Obp83g GEO07581p1 in Drosophila melanogaster

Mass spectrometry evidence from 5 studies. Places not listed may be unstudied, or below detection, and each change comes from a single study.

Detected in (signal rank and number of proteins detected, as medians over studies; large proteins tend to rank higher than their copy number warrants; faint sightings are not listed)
prepupa [#320 of 6900 (1 study)]
larva [#580 of 5100 (2 studies, 440 to 710)]
head [#2600 of 4600 (2 studies, 2500 to 2800)]

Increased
heterozygous atg2 mutation vs mtDNA mutator alone — whole third instar Drosophila melanogaster larvae — 1.8-fold (n=4)
heterozygous dilp1 mutation vs mtDNA mutator alone — whole third instar Drosophila melanogaster larvae — 1.7-fold (n=4)

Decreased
POLγ exonuclease-deficient mtDNA mutator vs tamas wild-type control — whole third instar Drosophila melanogaster larvae — 3.1-fold (n=4)

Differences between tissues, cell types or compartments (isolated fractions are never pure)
jump muscle vs flight muscle — Drosophila melanogaster — 1.4-fold lower (n=2)